potG – Polyamine-transporting ATPase, Pseudomonas putida

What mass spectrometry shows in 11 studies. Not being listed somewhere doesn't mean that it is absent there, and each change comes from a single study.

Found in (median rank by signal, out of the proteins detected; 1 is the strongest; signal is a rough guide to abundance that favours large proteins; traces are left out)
- cultured cells | rank 510 of 1900 (10 studies, middle half 470 to 580)

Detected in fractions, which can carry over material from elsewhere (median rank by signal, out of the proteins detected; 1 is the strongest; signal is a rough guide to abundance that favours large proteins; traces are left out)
- cultured cells, membranes | rank 210 of 2400 (1 study)

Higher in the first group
- acetate vs glucose as carbon source — Pseudomonas putida KT2440 wild-type strain cultures — 3.4-fold (n=3)

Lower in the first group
- p-coumarate added to D-alanine and L-malate vs D-alanine and L-malate alone — engineered Pseudomonas putida KT2440 strain grown in M9 minimal medium — 1.6-fold (n=3)
- 48 h vs 8 h in deepwell plates — Pseudomonas putida KT2440 engineered strain 2595 — 1.9-fold (n=3)
- 48 h vs 8 h in tubes — Pseudomonas putida KT2440 engineered strain 2595 — 1.8-fold (n=3)